**High-concentration bisphenol A versus unexposed human iPSC-derived cardiomyocytes at day 21**

Cardiomyocytes derived from human induced pluripotent stem cells were exposed repeatedly to bisphenol A and compared at day 21 with unexposed cells. Bisphenol A is a plastics chemical that can mimic oestrogen, and it has been linked to heart developmental defects even at low concentrations. These cultures model the developing heart, so they are used to ask whether early exposure could affect later heart function.

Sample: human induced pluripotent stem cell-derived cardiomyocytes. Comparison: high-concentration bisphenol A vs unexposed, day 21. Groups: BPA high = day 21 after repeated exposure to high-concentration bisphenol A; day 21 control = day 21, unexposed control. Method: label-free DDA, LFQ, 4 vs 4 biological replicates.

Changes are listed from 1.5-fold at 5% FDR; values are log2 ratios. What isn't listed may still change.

Of 2165 proteins tested, 1 was higher and none lower in “BPA high” than in “day 21 control”.

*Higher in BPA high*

| symbol | protein | log2 ratio | same direction in | q |
| --- | --- | --- | --- | --- |
| TNNC1 | Troponin C, slow skeletal and cardiac muscles | +1.5 | 4/4 | 0.02 |

TNNC1 is the calcium-binding subunit of the troponin complex on cardiac thin filaments and triggers contraction when calcium rises. A change in its level may reflect altered maturation or a shift in the proportion of cardiomyocytes in these mixed cultures, not only a direct effect on the protein.